**Xenopus laevis RNA transcription, translation and transport factor protein (XELAEV_18041212mg)**

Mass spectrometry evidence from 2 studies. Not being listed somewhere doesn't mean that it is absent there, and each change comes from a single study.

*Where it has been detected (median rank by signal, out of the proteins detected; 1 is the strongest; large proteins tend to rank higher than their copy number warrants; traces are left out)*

  oocytes; rank 1400 of 5100 (1 study)

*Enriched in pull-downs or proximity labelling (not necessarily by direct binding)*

  immunoprecipitates from size-exclusion void fractions of formaldehyde-crosslinked stage II Xenopus laevis oocyte lysate; hnRNP antibody IP vs control IgG IP: 7.2× (n=4)
  immunoprecipitates from size-exclusion void fractions of formaldehyde-crosslinked stage II Xenopus laevis oocyte lysate; Staufen antibody IP vs control IgG IP: 9.5× (n=4)